== CELE_Y37E11AM.3, 3-dehydrosphinganine reductase, Caenorhabditis elegans ==

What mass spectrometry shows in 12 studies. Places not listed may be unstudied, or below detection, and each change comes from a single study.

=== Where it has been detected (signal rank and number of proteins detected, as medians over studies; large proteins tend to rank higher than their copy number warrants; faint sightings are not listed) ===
  intestine [no. 830 of 2100 (1 study)]
  whole animal [no. 1800 of 5500 (2 studies, 1200 to 2400)]
  young adult [no. 1800 of 5200 (2 studies, 640 to 2900)]
  whole body [no. 2300 of 5100 (3 studies, 2200 to 3300)]
  whole organism [no. 2300 of 4500 (3 studies, 1700 to 2600)]

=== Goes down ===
  whole L1 larvae of Caenorhabditis elegans (wild type N2); UV-B (60 mJ/cm2, 6 h) vs mock treatment: 1.9× (n=5)
  whole L1 larvae of Caenorhabditis elegans lin-52(n771) mutants; UV-B (60 mJ/cm2, 6 h) vs mock treatment: 1.7× (n=5)

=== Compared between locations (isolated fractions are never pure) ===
  Caenorhabditis elegans; gonad vs intestine, single-worm tissue: 53× lower (n=6)
  Caenorhabditis elegans; gonad vs intestine, tissue pooled from five worms: 49× lower (n=4)
  Caenorhabditis elegans; gonad vs intestine: 56× lower (n=3)